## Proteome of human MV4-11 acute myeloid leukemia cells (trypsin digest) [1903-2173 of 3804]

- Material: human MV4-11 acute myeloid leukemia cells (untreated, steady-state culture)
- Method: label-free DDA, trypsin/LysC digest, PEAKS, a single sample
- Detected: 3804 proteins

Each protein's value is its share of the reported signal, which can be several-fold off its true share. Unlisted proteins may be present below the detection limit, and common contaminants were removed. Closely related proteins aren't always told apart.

| rank | gene name | accession | name | abundance (ppm) |
| --- | --- | --- | --- | --- |
| 1903 | MPC2 | O95563 | Mitochondrial pyruvate carrier 2 | 30 |
| 1904 | GNL2 | Q13823 | Nucleolar GTP-binding protein 2 | 30 |
| 1905 | PLCG2 | P16885 | 1-phosphatidylinositol 4,5-bisphosphate phosphodiesterase gamma-2 | 30 |
| 1906 | MX1 | P20591 | Interferon-induced GTP-binding protein Mx1 | 30 |
| 1907 | ACYP1 | P07311 | Acylphosphatase-1 | 30 |
| 1908 | ZNF326 | Q5BKZ1 | DBIRD complex subunit ZNF326 | 30 |
| 1909 | PPIL4 | Q8WUA2 | Peptidyl-prolyl cis-trans isomerase-like 4 | 30 |
| 1910 | PSTPIP2 | Q9H939 | Proline-serine-threonine phosphatase-interacting protein 2 | 30 |
| 1911 | GMPR2 | Q9P2T1 | GMP reductase 2 | 30 |
| 1912 | REPIN1 | Q9BWE0 | DNA-binding protein REPIN1 | 30 |
| 1913 | NCKIPSD | Q9NZQ3 | NCK-interacting protein with SH3 domain | 30 |
| 1914 | SYNGR2 | O43760 | Synaptogyrin-2 | 30 |
| 1915 | DNAJA1 | P31689 | DnaJ homolog subfamily A member 1 | 30 |
| 1916 | CNOT2 | Q9NZN8 | CCR4-NOT transcription complex subunit 2 | 30 |
| 1917 | ACOX1 | Q15067 | Peroxisomal acyl-coenzyme A oxidase 1 | 30 |
| 1918 | EDF1 | O60869 | Endothelial differentiation-related factor 1 | 30 |
| 1919 | DDX17 | Q92841 | Probable ATP-dependent RNA helicase DDX17 | 30 |
| 1920 | TRMT2A | Q8IZ69 | tRNA (uracil-5-)-methyltransferase homolog A | 30 |
| 1921 | CUL2 | Q13617 | Cullin-2 | 30 |
| 1922 | WASF2 | Q9Y6W5 | Actin-binding protein WASF2 | 30 |
| 1923 | ABHD12 | Q8N2K0 | Lysophosphatidylserine lipase ABHD12 | 30 |
| 1924 | TONSL | Q96HA7 | Tonsoku-like protein | 30 |
| 1925 | SPI1 | P17947 | Transcription factor PU.1 | 30 |
| 1926 | MRPS2 | Q9Y399 | Small ribosomal subunit protein uS2m | 30 |
| 1927 | PQBP1 | O60828 | Polyglutamine-binding protein 1 | 29 |
| 1928 | OGT | O15294 | UDP-N-acetylglucosamine--peptide N-acetylglucosaminyltransferase 110 kDa subunit | 29 |
| 1929 | HIBADH | P31937 | 3-hydroxyisobutyrate dehydrogenase, mitochondrial | 29 |
| 1930 | C16orf54 | Q6UWD8 | Transmembrane protein C16orf54 | 29 |
| 1931 | ROCK2 | O75116 | Rho-associated protein kinase 2 | 29 |
| 1932 | RBM34 | P42696 | RNA-binding protein 34 | 29 |
| 1933 | ISG15 | P05161 | Ubiquitin-like protein ISG15 | 29 |
| 1934 | ARRB1 | P49407 | Beta-arrestin-1 | 29 |
| 1935 | ZFP36L2 | P47974 | mRNA decay activator protein ZFP36L2 | 29 |
| 1936 | SF3B4 | Q15427 | Splicing factor 3B subunit 4 | 29 |
| 1937 | ERGIC3 | Q9Y282 | Endoplasmic reticulum-Golgi intermediate compartment protein 3 | 29 |
| 1938 | TM9SF3 | Q9HD45 | Transmembrane 9 superfamily member 3 | 29 |
| 1939 | BRAT1 | Q6PJG6 | Integrator complex assembly factor BRAT1 | 29 |
| 1940 | UTP11 | Q9Y3A2 | Probable U3 small nucleolar RNA-associated protein 11 | 29 |
| 1941 | BAG2 | O95816 | BAG family molecular chaperone regulator 2 | 29 |
| 1942 | NR2C2AP | Q86WQ0 | Nuclear receptor 2C2-associated protein | 29 |
| 1943 | GNG5 | P63218 | Guanine nucleotide-binding protein G(I)/G(S)/G(O) subunit gamma-5 | 29 |
| 1944 | GTF2F1 | P35269 | General transcription factor IIF subunit 1 | 29 |
| 1945 | MT-ATP8 | P03928 | ATP synthase F(0) complex subunit 8 | 29 |
| 1946 | LAMTOR3 | Q9UHA4 | Ragulator complex protein LAMTOR3 | 29 |
| 1947 | FAHD2A | Q96GK7 | Oxaloacetate tautomerase FAHD2A, mitochondrial | 29 |
| 1948 | CD82 | P27701 | CD82 antigen | 29 |
| 1949 | PRRC2A | P48634 | Protein PRRC2A | 29 |
| 1950 | EIF4G3 | O43432 | Eukaryotic translation initiation factor 4 gamma 3 | 29 |
| 1951 | HLA-DPA1 | P20036 | HLA class II histocompatibility antigen, DP alpha 1 chain | 29 |
| 1952 | ETV6 | P41212 | Transcription factor ETV6 | 29 |
| 1953 | PWP2 | Q15269 | Periodic tryptophan protein 2 homolog | 29 |
| 1954 | ASAH1 | Q13510 | Acid ceramidase | 29 |
| 1955 | NOP16 | Q9Y3C1 | Nucleolar protein 16 | 29 |
| 1956 | DOK2 | O60496 | Docking protein 2 | 29 |
| 1957 | PIK3C3 | Q8NEB9 | Phosphatidylinositol 3-kinase catalytic subunit type 3 | 29 |
| 1958 | PEA15 | Q15121 | Astrocytic phosphoprotein PEA-15 | 29 |
| 1959 | ASPH | Q12797 | Aspartyl/asparaginyl beta-hydroxylase | 29 |
| 1960 | CXXC1 | Q9P0U4 | CXXC-type zinc finger protein 1 | 29 |
| 1961 | FKBP8 | Q14318 | Peptidyl-prolyl cis-trans isomerase FKBP8 | 28 |
| 1962 | CLEC11A | Q9Y240 | C-type lectin domain family 11 member A | 28 |
| 1963 | MCTS1 | Q9ULC4 | Malignant T-cell-amplified sequence 1 | 28 |
| 1964 | IKBKB | O14920 | Inhibitor of nuclear factor kappa-B kinase subunit beta | 28 |
| 1965 | LRRC15 | Q8TF66 | Leucine-rich repeat-containing protein 15 | 28 |
| 1966 | ELL | P55199 | RNA polymerase II elongation factor ELL | 28 |
| 1967 | EMC1 | Q8N766 | ER membrane protein complex subunit 1 | 28 |
| 1968 | OTULIN | Q96BN8 | Ubiquitin thioesterase otulin | 28 |
| 1969 | DBR1 | Q9UK59 | Lariat debranching enzyme | 28 |
| 1970 | ARPP19 | P56211 | cAMP-regulated phosphoprotein 19 | 28 |
| 1971 | STAT2 | P52630 | Signal transducer and activator of transcription 2 | 28 |
| 1972 | POLR2I | P36954 | DNA-directed RNA polymerase II subunit RPB9 | 28 |
| 1973 | PRPS1 | P60891 | Ribose-phosphate pyrophosphokinase 1 | 28 |
| 1974 | MRPL27 | Q9P0M9 | Large ribosomal subunit protein bL27m | 28 |
| 1975 | ATP6V1C1 | P21283 | V-type proton ATPase subunit C 1 | 28 |
| 1976 | NUBP1 | P53384 | Cytosolic Fe-S cluster assembly factor NUBP1 | 28 |
| 1977 | IPO9 | Q96P70 | Importin-9 | 28 |
| 1978 | DDX51 | Q8N8A6 | ATP-dependent RNA helicase DDX51 | 28 |
| 1979 | TMEM70 | Q9BUB7 | Transmembrane protein 70, mitochondrial | 28 |
| 1980 | CKS1B | P61024 | Cyclin-dependent kinases regulatory subunit 1 | 28 |
| 1981 | GAPDH | P04406 | Glyceraldehyde-3-phosphate dehydrogenase | 28 |
| 1982 | YARS2 | Q9Y2Z4 | Tyrosine--tRNA ligase, mitochondrial | 28 |
| 1983 | METTL16 | Q86W50 | RNA N(6)-adenosine-methyltransferase METTL16 | 28 |
| 1984 | MRPL57 | Q9BQC6 | Large ribosomal subunit protein mL63 | 28 |
| 1985 | HSPA4L | O95757 | Heat shock 70 kDa protein 4L | 28 |
| 1986 | METTL3 | Q86U44 | N(6)-adenosine-methyltransferase catalytic subunit METTL3 | 28 |
| 1987 | MDN1 | Q9NU22 | Midasin | 28 |
| 1988 | PPP4C | P60510 | Serine/threonine-protein phosphatase 4 catalytic subunit | 28 |
| 1989 | ATOX1 | O00244 | Copper transport protein ATOX1 | 28 |
| 1990 | NONO | Q15233 | Non-POU domain-containing octamer-binding protein | 28 |
| 1991 | MRPL18 | Q9H0U6 | Large ribosomal subunit protein uL18m | 28 |
| 1992 | NDUFAF2 | Q8N183 | NADH dehydrogenase [ubiquinone] 1 alpha subcomplex assembly factor 2 | 28 |
| 1993 | NCOR2 | Q9Y618 | Nuclear receptor corepressor 2 | 28 |
| 1994 | TRA2A | Q13595 | Transformer-2 protein homolog alpha | 28 |
| 1995 | ABHD10 | Q9NUJ1 | Palmitoyl-protein thioesterase ABHD10, mitochondrial | 27 |
| 1996 | CYFIP1 | Q7L576 | Cytoplasmic FMR1-interacting protein 1 | 27 |
| 1997 | UBE2O | Q9C0C9 | (E3-independent) E2 ubiquitin-conjugating enzyme | 27 |
| 1998 | LARP7 | Q4G0J3 | La-related protein 7 | 27 |
| 1999 | PPP1R2 | P41236 | Protein phosphatase inhibitor 2 | 27 |
| 2000 | STXBP3 | O00186 | Syntaxin-binding protein 3 | 27 |
| 2001 | LYPLA2 | O95372 | Acyl-protein thioesterase 2 | 27 |
| 2002 | PPP1R8 | Q12972 | Nuclear inhibitor of protein phosphatase 1 | 27 |
| 2003 | DNMT1 | P26358 | DNA (cytosine-5)-methyltransferase 1 | 27 |
| 2004 | HCCS | P53701 | Holocytochrome c-type synthase | 27 |
| 2005 | VCPIP1 | Q96JH7 | Deubiquitinating protein VCPIP1 | 27 |
| 2006 | MRPL44 | Q9H9J2 | Large ribosomal subunit protein mL44 | 27 |
| 2007 | GCA | P28676 | Grancalcin | 27 |
| 2008 | PWP1 | Q13610 | Periodic tryptophan protein 1 homolog | 27 |
| 2009 | MACROH2A2 | Q9P0M6 | Core histone macro-H2A.2 | 27 |
| 2010 | MRPL48 | Q96GC5 | Large ribosomal subunit protein mL48 | 27 |
| 2011 | CNOT9 | Q92600 | CCR4-NOT transcription complex subunit 9 | 27 |
| 2012 | PSMF1 | Q92530 | Proteasome inhibitor PI31 subunit | 27 |
| 2013 | PRPF31 | Q8WWY3 | U4/U6 small nuclear ribonucleoprotein Prp31 | 27 |
| 2014 | POLD3 | Q15054 | DNA polymerase delta subunit 3 | 27 |
| 2015 | MAZ | P56270 | Myc-associated zinc finger protein | 27 |
| 2016 | ISY1 | Q9ULR0 | Pre-mRNA-splicing factor ISY1 homolog | 27 |
| 2017 | INTS9 | Q9NV88 | Integrator complex subunit 9 | 27 |
| 2018 | AK3 | Q9UIJ7 | GTP:AMP phosphotransferase AK3, mitochondrial | 27 |
| 2019 | PHPT1 | Q9NRX4 | 14 kDa phosphohistidine phosphatase | 27 |
| 2020 | ZC3H18 | Q86VM9 | Zinc finger CCCH domain-containing protein 18 | 27 |
| 2021 | SLC43A3 | Q8NBI5 | Equilibrative nucleobase transporter 1 | 27 |
| 2022 | ANXA6 | P08133 | Annexin A6 | 27 |
| 2023 | INTS12 | Q96CB8 | Integrator complex subunit 12 | 27 |
| 2024 | DUSP23 | Q9BVJ7 | Dual specificity protein phosphatase 23 | 27 |
| 2025 | OSBPL8 | Q9BZF1 | Oxysterol-binding protein-related protein 8 | 27 |
| 2026 | RPS27L | Q71UM5 | Ribosomal protein eS27-like | 27 |
| 2027 | RBM33 | Q96EV2 | RNA-binding protein 33 | 27 |
| 2028 | PI3 | P19957 | Elafin | 27 |
| 2029 | CBFB | Q13951 | Core-binding factor subunit beta | 26 |
| 2030 | PPP1R18 | Q6NYC8 | Phostensin | 26 |
| 2031 | NIPBL | Q6KC79 | Nipped-B-like protein | 26 |
| 2032 | ATP11A | P98196 | Phospholipid-transporting ATPase IH | 26 |
| 2033 | BRD3 | Q15059 | Bromodomain-containing protein 3 | 26 |
| 2034 | FBXL20 | Q96IG2 | F-box/LRR-repeat protein 20 | 26 |
| 2035 | RIOX1 | Q9H6W3 | Ribosomal oxygenase 1 | 26 |
| 2036 | PLCB2 | Q00722 | 1-phosphatidylinositol 4,5-bisphosphate phosphodiesterase beta-2 | 26 |
| 2037 | CISD3 | P0C7P0 | CDGSH iron-sulfur domain-containing protein 3, mitochondrial | 26 |
| 2038 | CFAP298 | P57076 | Cilia- and flagella-associated protein 298 | 26 |
| 2039 | TBCD | Q9BTW9 | Tubulin-specific chaperone D | 26 |
| 2040 | SEC23IP | Q9Y6Y8 | SEC23-interacting protein | 26 |
| 2041 | TRNT1 | Q96Q11 | CCA tRNA nucleotidyltransferase 1, mitochondrial | 26 |
| 2042 | CYB5R1 | Q9UHQ9 | NADH-cytochrome b5 reductase 1 | 26 |
| 2043 | THG1L | Q9NWX6 | Probable tRNA(His) guanylyltransferase | 26 |
| 2044 | MMS19 | Q96T76 | MMS19 nucleotide excision repair protein homolog | 26 |
| 2045 | CDK5 | Q00535 | Cyclin-dependent kinase 5 | 26 |
| 2046 | CUTA | O60888 | Protein CutA | 26 |
| 2047 | CHMP6 | Q96FZ7 | Charged multivesicular body protein 6 | 26 |
| 2048 | RP2 | O75695 | Protein XRP2 | 26 |
| 2049 | MYG1 | Q9HB07 | MYG1 exonuclease | 26 |
| 2050 | QTRT2 | Q9H974 | Queuine tRNA-ribosyltransferase accessory subunit 2 | 26 |
| 2051 | WARS2 | Q9UGM6 | Tryptophan--tRNA ligase, mitochondrial | 26 |
| 2052 | PRMT5 | O14744 | Protein arginine N-methyltransferase 5 | 26 |
| 2053 | PRIM2 | P49643 | DNA primase large subunit | 26 |
| 2054 | EXOSC3 | Q9NQT5 | Exosome complex component RRP40 | 26 |
| 2055 | TOMM34 | Q15785 | Mitochondrial import receptor subunit TOM34 | 26 |
| 2056 | ADD2 | P35612 | Beta-adducin | 26 |
| 2057 | FADS1 | O60427 | Acyl-CoA (8-3)-desaturase | 26 |
| 2058 | NADK2 | Q4G0N4 | NAD kinase 2, mitochondrial | 26 |
| 2059 | MRPL3 | P09001 | Large ribosomal subunit protein uL3m | 26 |
| 2060 | TOX4 | O94842 | TOX high mobility group box family member 4 | 26 |
| 2061 | NCOA5 | Q9HCD5 | Nuclear receptor coactivator 5 | 26 |
| 2062 | ZBTB7A | O95365 | Zinc finger and BTB domain-containing protein 7A | 26 |
| 2063 | DHCR7 | Q9UBM7 | 7-dehydrocholesterol reductase | 26 |
| 2064 | HMGCL | P35914 | Hydroxymethylglutaryl-CoA lyase, mitochondrial | 25 |
| 2065 | NAPG | Q99747 | Gamma-soluble NSF attachment protein | 25 |
| 2066 | PIGT | Q969N2 | GPI-anchor transamidase component PIGT | 25 |
| 2067 | LIG3 | P49916 | DNA ligase 3 | 25 |
| 2068 | FGD3 | Q5JSP0 | FYVE, RhoGEF and PH domain-containing protein 3 | 25 |
| 2069 | GABARAPL1 | Q9H0R8 | Gamma-aminobutyric acid receptor-associated protein-like 1 | 25 |
| 2070 | GK | P32189 | Glycerol kinase | 25 |
| 2071 | UBE2G1 | P62253 | Ubiquitin-conjugating enzyme E2 G1 | 25 |
| 2072 | RSRC2 | Q7L4I2 | Arginine/serine-rich coiled-coil protein 2 | 25 |
| 2073 | CENPB | P07199 | Major centromere autoantigen B | 25 |
| 2074 | RBX1 | P62877 | E3 ubiquitin-protein ligase RBX1 | 25 |
| 2075 | NELFB | Q8WX92 | Negative elongation factor B | 25 |
| 2076 | ALDH5A1 | P51649 | Succinate-semialdehyde dehydrogenase, mitochondrial | 25 |
| 2077 | NUDCD3 | Q8IVD9 | NudC domain-containing protein 3 | 25 |
| 2078 | SMU1 | Q2TAY7 | WD40 repeat-containing protein SMU1 | 25 |
| 2079 | SIGLEC7 | Q9Y286 | Sialic acid-binding Ig-like lectin 7 | 25 |
| 2080 | PM20D2 | Q8IYS1 | Xaa-Arg dipeptidase | 25 |
| 2081 | WASHC4 | Q2M389 | WASH complex subunit 4 | 25 |
| 2082 | LAGE3 | Q14657 | EKC/KEOPS complex subunit LAGE3 | 25 |
| 2083 | UTP6 | Q9NYH9 | U3 small nucleolar RNA-associated protein 6 homolog | 25 |
| 2084 | CYB5B | O43169 | Cytochrome b5 type B | 25 |
| 2085 | PPP2CA | P67775 | Serine/threonine-protein phosphatase 2A catalytic subunit alpha isoform | 25 |
| 2086 | DERL1 | Q9BUN8 | Derlin-1 | 25 |
| 2087 | LAMTOR5 | O43504 | Ragulator complex protein LAMTOR5 | 25 |
| 2088 | CRNKL1 | Q9BZJ0 | Crooked neck-like protein 1 | 25 |
| 2089 | NIPSNAP2 | O75323 | Protein NipSnap homolog 2 | 25 |
| 2090 | UNC93B1 | Q9H1C4 | Protein unc-93 homolog B1 | 25 |
| 2091 | GPATCH8 | Q9UKJ3 | G patch domain-containing protein 8 | 25 |
| 2092 | RPL7L1 | Q6DKI1 | Ribosomal protein uL30-like | 24 |
| 2093 | NUDT2 | P50583 | Bis(5'-nucleosyl)-tetraphosphatase [asymmetrical] | 24 |
| 2094 | RPP30 | P78346 | Ribonuclease P protein subunit p30 | 24 |
| 2095 | CAP1 | Q01518 | Adenylyl cyclase-associated protein 1 | 24 |
| 2096 | RRP15 | Q9Y3B9 | RRP15-like protein | 24 |
| 2097 | RAB11B | Q15907 | Ras-related protein Rab-11B | 24 |
| 2098 | EXOSC9 | Q06265 | Exosome complex component RRP45 | 24 |
| 2099 | HSD17B4 | P51659 | Peroxisomal multifunctional enzyme type 2 | 24 |
| 2100 | SEMA4C | Q9C0C4 | Semaphorin-4C | 24 |
| 2101 | NGLY1 | Q96IV0 | Peptide-N(4)-(N-acetyl-beta-glucosaminyl)asparagine amidase | 24 |
| 2102 | ATXN2 | Q99700 | Ataxin-2 | 24 |
| 2103 | ACP3 | P15309 | Prostatic acid phosphatase | 24 |
| 2104 | MRPS25 | P82663 | Small ribosomal subunit protein mS25 | 24 |
| 2105 | RFC4 | P35249 | Replication factor C subunit 4 | 24 |
| 2106 | HEBP1 | Q9NRV9 | Heme-binding protein 1 | 24 |
| 2107 | KYNU | Q16719 | Kynureninase | 24 |
| 2108 | NDUFS6 | O75380 | NADH dehydrogenase [ubiquinone] iron-sulfur protein 6, mitochondrial | 24 |
| 2109 | RPRD1B | Q9NQG5 | Regulation of nuclear pre-mRNA domain-containing protein 1B | 24 |
| 2110 | DCAF13 | Q9NV06 | DDB1- and CUL4-associated factor 13 | 24 |
| 2111 | PDHX | O00330 | Pyruvate dehydrogenase protein X component, mitochondrial | 24 |
| 2112 | PDLIM7 | Q9NR12 | PDZ and LIM domain protein 7 | 24 |
| 2113 | SLC35A4 | L0R6Q1 | SLC35A4 upstream open reading frame protein | 24 |
| 2114 | PNO1 | Q9NRX1 | RNA-binding protein PNO1 | 24 |
| 2115 | POLR1A | O95602 | DNA-directed RNA polymerase I subunit RPA1 | 24 |
| 2116 | PIK3AP1 | Q6ZUJ8 | Phosphoinositide 3-kinase adapter protein 1 | 24 |
| 2117 | IRAG2 | Q12912 | Inositol 1,4,5-triphosphate receptor associated 2 | 24 |
| 2118 | LCP2 | Q13094 | Lymphocyte cytosolic protein 2 | 24 |
| 2119 | RAB44 | Q7Z6P3 | Ras-related protein Rab-44 | 24 |
| 2120 | GOLIM4 | O00461 | Golgi integral membrane protein 4 | 24 |
| 2121 | TARBP1 | Q13395 | tRNA (guanosine(18)-2'-O)-methyltransferase TARBP1 | 24 |
| 2122 | SELENOF | O60613 | Selenoprotein F | 24 |
| 2123 | SETD3 | Q86TU7 | Actin-histidine N-methyltransferase | 24 |
| 2124 | MRPL4 | Q9BYD3 | Large ribosomal subunit protein uL4m | 24 |
| 2125 | TADA2B | Q86TJ2 | Transcriptional adapter 2-beta | 24 |
| 2126 | MRPL24 | Q96A35 | Large ribosomal subunit protein uL24m | 24 |
| 2127 | ACADSB | P45954 | Short/branched chain specific acyl-CoA dehydrogenase, mitochondrial | 24 |
| 2128 | AP1S2 | P56377 | AP-1 complex subunit sigma-2 | 24 |
| 2129 | EFL1 | Q7Z2Z2 | Elongation factor-like GTPase 1 | 24 |
| 2130 | SHMT1 | P34896 | Serine hydroxymethyltransferase, cytosolic | 24 |
| 2131 | USP39 | Q53GS9 | Ubiquitin carboxyl-terminal hydrolase 39 | 23 |
| 2132 | MRPL58 | Q14197 | Large ribosomal subunit protein mL62 | 23 |
| 2133 | SPAG7 | O75391 | Sperm-associated antigen 7 | 23 |
| 2134 | NDUFB6 | O95139 | NADH dehydrogenase [ubiquinone] 1 beta subcomplex subunit 6 | 23 |
| 2135 | PSMD5 | Q16401 | 26S proteasome non-ATPase regulatory subunit 5 | 23 |
| 2136 | PPIP5K2 | O43314 | Inositol hexakisphosphate and diphosphoinositol-pentakisphosphate kinase 2 | 23 |
| 2137 | TRMT6 | Q9UJA5 | tRNA (adenine(58)-N(1))-methyltransferase non-catalytic subunit TRM6 | 23 |
| 2138 | ANAPC1 | Q9H1A4 | Anaphase-promoting complex subunit 1 | 23 |
| 2139 | RRP8 | O43159 | Ribosomal RNA-processing protein 8 | 23 |
| 2140 | SHKBP1 | Q8TBC3 | SH3KBP1-binding protein 1 | 23 |
| 2141 | MIEF1 | Q9NQG6 | Mitochondrial dynamics protein MIEF1 | 23 |
| 2142 | PDCL3 | Q9H2J4 | Phosducin-like protein 3 | 23 |
| 2143 | TP53BP1 | Q12888 | TP53-binding protein 1 | 23 |
| 2144 | OGA | O60502 | Protein O-GlcNAcase | 23 |
| 2145 | ZC3H7A | Q8IWR0 | Zinc finger CCCH domain-containing protein 7A | 23 |
| 2146 | CCDC93 | Q567U6 | Coiled-coil domain-containing protein 93 | 23 |
| 2147 | MRPL17 | Q9NRX2 | Large ribosomal subunit protein bL17m | 23 |
| 2148 | FAM76B | Q5HYJ3 | Protein FAM76B | 23 |
| 2149 | SLC31A1 | O15431 | High affinity copper uptake protein 1 | 23 |
| 2150 | CBX1 | P83916 | Chromobox protein homolog 1 | 23 |
| 2151 | BRF1 | Q92994 | Transcription factor IIIB 90 kDa subunit | 23 |
| 2152 | PSMA7 | O14818 | Proteasome subunit alpha type-7 | 23 |
| 2153 | AGAP3 | Q96P47 | Arf-GAP with GTPase, ANK repeat and PH domain-containing protein 3 | 23 |
| 2154 | SLC25A19 | Q9HC21 | Mitochondrial thiamine pyrophosphate carrier | 23 |
| 2155 | MICAL1 | Q8TDZ2 | [F-actin]-monooxygenase MICAL1 | 23 |
| 2156 | CD63 | P08962 | CD63 antigen | 23 |
| 2157 | SEC24D | O94855 | Protein transport protein Sec24D | 23 |
| 2158 | VRK2 | Q86Y07 | Serine/threonine-protein kinase VRK2 | 23 |
| 2159 | PIK3CD | O00329 | Phosphatidylinositol 4,5-bisphosphate 3-kinase catalytic subunit delta isoform | 23 |
| 2160 | CCR2 | P41597 | C-C chemokine receptor type 2 | 23 |
| 2161 | TGFB1 | P01137 | Transforming growth factor beta-1 proprotein | 23 |
| 2162 | NFKB2 | Q00653 | Nuclear factor NF-kappa-B p100 subunit | 22 |
| 2163 | PHF10 | Q8WUB8 | PHD finger protein 10 | 22 |
| 2164 | HDAC4 | P56524 | Histone deacetylase 4 | 22 |
| 2165 | ILK | Q13418 | Scaffold protein ILK | 22 |
| 2166 | PPIL2 | Q13356 | RING-type E3 ubiquitin-protein ligase PPIL2 | 22 |
| 2167 | HMBS | P08397 | Porphobilinogen deaminase | 22 |
| 2168 | HELB | Q8NG08 | DNA helicase B | 22 |
| 2169 | ESF1 | Q9H501 | ESF1 homolog | 22 |
| 2170 | ZNF22 | P17026 | Zinc finger protein 22 | 22 |
| 2171 | PTGES2 | Q9H7Z7 | Prostaglandin E synthase 2 | 22 |
| 2172 | DHX16 | O60231 | Pre-mRNA-splicing factor ATP-dependent RNA helicase DHX16 | 22 |
| 2173 | CYBA | P13498 | Cytochrome b-245 light chain | 22 |